== C4B63_35g78 (Flagellar calcium-binding 24 kDa protein), Trypanosoma cruzi ==

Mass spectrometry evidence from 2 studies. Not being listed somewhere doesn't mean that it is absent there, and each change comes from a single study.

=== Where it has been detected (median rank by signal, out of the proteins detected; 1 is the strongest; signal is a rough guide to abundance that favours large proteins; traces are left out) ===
- cultured cells (Trypanosoma cruzi with Rattus norvegicus)  no. 87 of 3100 (1 study)
- cultured cells  no. 480 of 3200 (1 study)

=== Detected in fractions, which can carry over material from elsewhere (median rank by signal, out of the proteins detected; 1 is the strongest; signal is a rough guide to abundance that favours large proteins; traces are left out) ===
- cultured cells, soluble fraction  no. 600 of 2000 (1 study)

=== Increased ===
- Trypanosoma cruzi Sylvio X10 metacyclic trypomastigotes purified from culture vs Trypanosoma cruzi Sylvio X10 epimastigotes from axenic culture; metacyclic trypomastigotes vs epimastigotes: 4.6× (n=4)
- Trypanosoma cruzi Sylvio X10 amastigotes purified from infected H9-C2 cardiomyocyte cultures vs Trypanosoma cruzi Sylvio X10 epimastigotes from axenic culture; amastigotes vs epimastigotes: 3.4× (n=4)
- Trypanosoma cruzi Sylvio X10 cell culture-derived trypomastigotes from infected H9-C2 cardiomyocyte cultures vs Trypanosoma cruzi Sylvio X10 epimastigotes from axenic culture; cell-derived trypomastigotes vs epimastigotes: 4.9× (n=4)